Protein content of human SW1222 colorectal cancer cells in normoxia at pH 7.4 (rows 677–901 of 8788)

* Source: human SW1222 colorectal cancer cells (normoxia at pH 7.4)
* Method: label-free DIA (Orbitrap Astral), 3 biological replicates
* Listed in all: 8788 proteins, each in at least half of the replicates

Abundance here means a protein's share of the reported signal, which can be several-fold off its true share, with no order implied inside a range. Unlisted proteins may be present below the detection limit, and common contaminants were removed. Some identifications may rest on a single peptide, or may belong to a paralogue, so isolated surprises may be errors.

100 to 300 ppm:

| gene | protein name |
| --- | --- |
| ABCF1 | ATP-binding cassette sub-family F member 1 |
| ACADM | Medium-chain specific acyl-CoA dehydrogenase, mitochondrial |
| ACAT2 | Acetyl-CoA acetyltransferase, cytosolic |
| ACOT1 | Acyl-coenzyme A thioesterase 1 |
| ACSL5 | Long-chain-fatty-acid--CoA ligase 5 |
| ACTL6A | Actin-like protein 6A |
| ACTR1B | Beta-centractin |
| ACTR2 | Actin-related protein 2 |
| ADAR | Double-stranded RNA-specific adenosine deaminase |
| ADD1 | Alpha-adducin |
| ADI1 | Acireductone dioxygenase |
| ADSS2 | Adenylosuccinate synthetase isozyme 2 |
| AIMP2 | Aminoacyl tRNA synthase complex-interacting multifunctional protein 2 |
| AK1 | Adenylate kinase isoenzyme 1 |
| AKAP9 | A-kinase anchor protein 9 |
| AKR1A1 | Aldo-keto reductase family 1 member A1 |
| AKR1C2 | Aldo-keto reductase family 1 member C2 |
| ALDH3A2 | Aldehyde dehydrogenase family 3 member A2 |
| ANXA11 | Annexin A11 |
| ANXA5 | Annexin A5 |
| ANXA7 | Annexin A7 |
| ARF1 | ADP-ribosylation factor 1 |
| ATAD3B | ATPase family AAA domain-containing protein 3B |
| ATP1B1 | Sodium/potassium-transporting ATPase subunit beta-1 |
| ATP5MG | ATP synthase F(0) complex subunit g, mitochondrial |
| ATP5MK | ATP synthase F(0) complex subunit k, mitochondrial |
| BLOC1S5 | Biogenesis of lysosome-related organelles complex 1 subunit 5 |
| BZW2 | eIF5-mimic protein 1 |
| CAD | Multifunctional protein CAD |
| CAND1 | Cullin-associated NEDD8-dissociated protein 1 |
| CHMP1A | Charged multivesicular body protein 1a |
| CHTOP | Chromatin target of PRMT1 protein |
| CKB | Creatine kinase B-type |
| COPA | Coatomer subunit alpha |
| COPB1 | Coatomer subunit beta |
| COPG1 | Coatomer subunit gamma-1 |
| COX20 | Cytochrome c oxidase assembly protein COX20, mitochondrial |
| CPSF6 | Cleavage and polyadenylation specificity factor subunit 6 |
| CRKL | Crk-like protein |
| CROCC | Rootletin |
| CSK | Tyrosine-protein kinase CSK |
| CSNK1A1 | Casein kinase I isoform alpha |
| CSRP1 | Cysteine and glycine-rich protein 1 |
| CTSD | Cathepsin D |
| DARS1 | Aspartate--tRNA ligase, cytoplasmic |
| DAZAP1 | DAZ-associated protein 1 |
| DBI | Acyl-CoA-binding protein |
| DBNL | Drebrin-like protein |
| DDX1 | ATP-dependent RNA helicase DDX1 |
| DDX18 | ATP-dependent RNA helicase DDX18 |
| DDX46 | Probable ATP-dependent RNA helicase DDX46 |
| DHX15 | ATP-dependent RNA helicase DHX15 |
| DLAT | Dihydrolipoyllysine-residue acetyltransferase component of pyruvate dehydrogenase complex, mitochondrial |
| DNAJB1 | DnaJ homolog subfamily B member 1 |
| DNAJC8 | DnaJ homolog subfamily C member 8 |
| DNPEP | Aspartyl aminopeptidase |
| DPP3 | Dipeptidyl peptidase 3 |
| DPYSL2 | Dihydropyrimidinase-related protein 2 |
| DSP | Desmoplakin |
| DYNLL1 | Dynein light chain 1, cytoplasmic |
| EBP | 3-beta-hydroxysteroid-Delta(8),Delta(7)-isomerase |
| EHD4 | EH domain-containing protein 4 |
| EIF3B | Eukaryotic translation initiation factor 3 subunit B |
| EIF4E | Eukaryotic translation initiation factor 4E |
| EIF4G1 | Eukaryotic translation initiation factor 4 gamma 1 |
| ERP44 | Endoplasmic reticulum resident protein 44 |
| ESYT1 | Extended synaptotagmin-1 |
| ETHE1 | Persulfide dioxygenase ETHE1, mitochondrial |
| FAM162A | Protein FAM162A |
| FAM3C | Protein FAM3C |
| FARSA | Phenylalanine--tRNA ligase alpha subunit |
| FARSB | Phenylalanine--tRNA ligase beta subunit |
| FMR1 | Fragile X messenger ribonucleoprotein 1 |
| GARS1 | Glycine--tRNA ligase |
| GCLM | Glutamate--cysteine ligase regulatory subunit |
| GCN1 | Stalled ribosome sensor GCN1 |
| GFUS | GDP-L-fucose synthase |
| GGCT | Gamma-glutamylcyclotransferase |
| GLRX3 | Glutaredoxin-3 |
| GRHPR | Glyoxylate reductase/hydroxypyruvate reductase |
| GRSF1 | G-rich sequence factor 1 |
| GSR | Glutathione reductase, mitochondrial |
| GTF2A1 | Transcription initiation factor IIA subunit 1 |
| GTF2I | General transcription factor II-I |
| GYG1 | Glycogenin-1 |
| HDAC2 | Histone deacetylase 2 |
| HDGFL2 | Hepatoma-derived growth factor-related protein 2 |
| HLA-C | HLA class I histocompatibility antigen, C alpha chain |
| HNRNPH2 | Heterogeneous nuclear ribonucleoprotein H2 |
| HNRNPUL1 | Heterogeneous nuclear ribonucleoprotein U-like protein 1 |
| HP1BP3 | Heterochromatin protein 1-binding protein 3 |
| ILF2 | Interleukin enhancer-binding factor 2 |
| IPO5 | Importin-5 |
| ITGA6 | Integrin alpha-6 |
| ITGB4 | Integrin beta-4 |
| JUP | Junction plakoglobin |
| KIF5B | Kinesin-1 heavy chain |
| KTN1 | Kinectin |
| LACTB2 | Endoribonuclease LACTB2 |
| LARP1 | La-related protein 1 |
| LIMA1 | LIM domain and actin-binding protein 1 |
| LIN7C | Protein lin-7 homolog C |
| LSM8 | U6 snRNA-associated Sm-like protein LSm8 |
| MANF | Mesencephalic astrocyte-derived neurotrophic factor |
| MCTS1 | Malignant T-cell-amplified sequence 1 |
| MEMO1 | Protein MEMO1 |
| METAP2 | Methionine aminopeptidase 2 |
| MGST3 | Glutathione S-transferase 3, mitochondrial |
| MKI67 | Proliferation marker protein Ki-67 |
| MRPL41 | Large ribosomal subunit protein mL41 |
| MRPS12 | Small ribosomal subunit protein uS12m |
| MRPS22 | Small ribosomal subunit protein mS22 |
| MT-CO2 | Cytochrome c oxidase subunit 2 |
| MTAP | S-methyl-5'-thioadenosine phosphorylase |
| MUC13 | Mucin-13 |
| MVP | Major vault protein |
| MYH14 | Myosin-14 |
| NAA10 | N-alpha-acetyltransferase 10 |
| NAA15 | N-alpha-acetyltransferase 15, NatA auxiliary subunit |
| NAPA | Alpha-soluble NSF attachment protein |
| NOP58 | Nucleolar protein 58 |
| NPEPPS | Puromycin-sensitive aminopeptidase |
| NSF | Vesicle-fusing ATPase |
| NSUN2 | RNA cytosine C(5)-methyltransferase NSUN2 |
| NUMA1 | Nuclear mitotic apparatus protein 1 |
| NUP93 | Nuclear pore complex protein Nup93 |
| OCIAD1 | OCIA domain-containing protein 1 |
| PAK2 | Serine/threonine-protein kinase PAK 2 |
| PCMT1 | Protein-L-isoaspartate(D-aspartate) O-methyltransferase |
| PCNP | PEST proteolytic signal-containing nuclear protein |
| PCYT1A | Choline-phosphate cytidylyltransferase A |
| PDAP1 | 28 kDa heat- and acid-stable phosphoprotein |
| PDCD10 | Programmed cell death protein 10 |
| PDE12 | 2',5'-phosphodiesterase 12 |
| PDXK | Pyridoxal kinase |
| PEPD | Xaa-Pro dipeptidase |
| PFKL | ATP-dependent 6-phosphofructokinase, liver type |
| PFKM | ATP-dependent 6-phosphofructokinase, muscle type |
| PIH1D1 | PIH1 domain-containing protein 1 |
| POLDIP3 | Polymerase delta-interacting protein 3 |
| PPA2 | Inorganic pyrophosphatase 2, mitochondrial |
| PPIH | Peptidyl-prolyl cis-trans isomerase H |
| PPM1G | Protein phosphatase 1G |
| PPP1CA | Serine/threonine-protein phosphatase PP1-alpha catalytic subunit |
| PPP2CB | Serine/threonine-protein phosphatase 2A catalytic subunit beta isoform |
| PRPF19 | Pre-mRNA-processing factor 19 |
| PRPF40A | Pre-mRNA-processing factor 40 homolog A |
| PSMB3 | Proteasome subunit beta type-3 |
| PSMB4 | Proteasome subunit beta type-4 |
| PSMB7 | Proteasome subunit beta type-7 |
| PSMC5 | 26S proteasome regulatory subunit 8 |
| PSMD11 | 26S proteasome non-ATPase regulatory subunit 11 |
| PSMD3 | 26S proteasome non-ATPase regulatory subunit 3 |
| PSMD9 | 26S proteasome non-ATPase regulatory subunit 9 |
| PSME3 | Proteasome activator complex subunit 3 |
| PSMG1 | Proteasome assembly chaperone 1 |
| PSPH | Phosphoserine phosphatase |
| RAB1B | Ras-related protein Rab-1B |
| RALY | RNA-binding protein Raly |
| RARS1 | Arginine--tRNA ligase, cytoplasmic |
| RCC1 | Regulator of chromosome condensation |
| RECQL | ATP-dependent DNA helicase Q1 |
| RIGI | Antiviral innate immune response receptor RIG-I |
| RNF31 | E3 ubiquitin-protein ligase RNF31 |
| RNPS1 | RNA-binding protein with serine-rich domain 1 |
| RPA1 | Replication protein A 70 kDa DNA-binding subunit |
| RPL38 | Large ribosomal subunit protein eL38 |
| RPS15 | Small ribosomal subunit protein uS19 |
| RSL1D1 | Ribosomal L1 domain-containing protein 1 |
| SCO1 | Protein SCO1 homolog, mitochondrial |
| SDHB | Succinate dehydrogenase [ubiquinone] iron-sulfur subunit, mitochondrial |
| SEC13 | Protein SEC13 homolog |
| SEC61B | Protein transport protein Sec61 subunit beta |
| SEPTIN2 | Septin-2 |
| SEPTIN9 | Septin-9 |
| SF1 | Splicing factor 1 |
| SF3A2 | Splicing factor 3A subunit 2 |
| SFXN1 | Sideroflexin-1 |
| SLC12A2 | Solute carrier family 12 member 2 |
| SLC16A1 | Monocarboxylate transporter 1 |
| SLC1A5 | Neutral amino acid transporter B(0) |
| SMN1 | Survival motor neuron protein |
| SNRNP200 | U5 small nuclear ribonucleoprotein 200 kDa helicase |
| SNRPB | Small nuclear ribonucleoprotein-associated proteins B and B' |
| SNX3 | Sorting nexin-3 |
| SORD | Sorbitol dehydrogenase |
| SOX9 | Transcription factor SOX-9 |
| SQSTM1 | Sequestosome-1 |
| SRM | Spermidine synthase |
| SRPK1 | SRSF protein kinase 1 |
| SRRT | Serrate RNA effector molecule homolog |
| SRSF6 | Serine/arginine-rich splicing factor 6 |
| SSR3 | Translocon-associated protein subunit gamma |
| STK26 | Serine/threonine-protein kinase 26 |
| SUPT16H | FACT complex subunit SPT16 |
| SYPL1 | Synaptophysin-like protein 1 |
| TCERG1 | Transcription elongation regulator 1 |
| THOP1 | Thimet oligopeptidase |
| THRAP3 | Thyroid hormone receptor-associated protein 3 |
| TMCO1 | Calcium load-activated calcium channel |
| TOMM40 | Mitochondrial import receptor subunit TOM40 homolog |
| TPD52 | Tumor protein D52 |
| TPM1 | Tropomyosin alpha-1 chain |
| TPM4 | Tropomyosin alpha-4 chain |
| TPP2 | Tripeptidyl-peptidase 2 |
| TRIM25 | E3 ubiquitin/ISG15 ligase TRIM25 |
| TRMT112 | Multifunctional methyltransferase subunit TRM112-like protein |
| TSTD1 | Thiosulfate:glutathione sulfurtransferase |
| TXNDC12 | Thioredoxin domain-containing protein 12 |
| UBE2I | SUMO-conjugating enzyme UBC9 |
| UBE2V2 | Ubiquitin-conjugating enzyme E2 variant 2 |
| UBL5 | Ubiquitin-like protein 5 |
| UBQLN4 | Ubiquilin-4 |
| UFC1 | Ubiquitin-fold modifier-conjugating enzyme 1 |
| UFM1 | Ubiquitin-fold modifier 1 |
| UQCRB | Cytochrome b-c1 complex subunit 7 |
| USO1 | General vesicular transport factor p115 |
| VAPB | Vesicle-associated membrane protein-associated protein B/C |
| VPS35 | Vacuolar protein sorting-associated protein 35 |
| XPO1 | Exportin-1 |
| XPO5 | Exportin-5 |
| YWHAH | 14-3-3 protein eta |
| ZC3H14 | Zinc finger CCCH domain-containing protein 14 |
| ZRANB2 | Zinc finger Ran-binding domain-containing protein 2 |
| ZYX | Zyxin |